A0JPQ1 Uncharacterized protein C7orf57 homolog in Rattus norvegicus

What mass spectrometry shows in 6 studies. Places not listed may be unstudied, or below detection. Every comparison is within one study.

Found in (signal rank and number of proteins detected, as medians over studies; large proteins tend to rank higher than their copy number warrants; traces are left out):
• kidney  rank 1600 of 4000 (4 studies, 1600 to 2100)
• kidney tubules  rank 2200 of 5900 (1 study)
• glomerulus  rank 4200 of 6200 (1 study)

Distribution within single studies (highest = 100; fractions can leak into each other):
• kidney 100, testis 21

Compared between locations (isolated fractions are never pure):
• tubules vs glomeruli, after ex vivo perifusion, in Rattus norvegicus: 5.1-fold higher (n=3)
• lung vs kidney, in Rattus norvegicus: quantified only in kidney (n=4)
• testis vs kidney, in Rattus norvegicus: 4.6-fold lower (n=4)

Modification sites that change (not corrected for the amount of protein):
• S209 phosphorylation (A0JPQ1): cyclosporine A (3 days) vs saline vehicle, in kidney of Wistar rats: 1.5-fold higher (n=4)
• S209 phosphorylation (A0JPQ1): tacrolimus vs DMSO/PEG vehicle, in kidney of Wistar rats: 1.5-fold higher (n=5)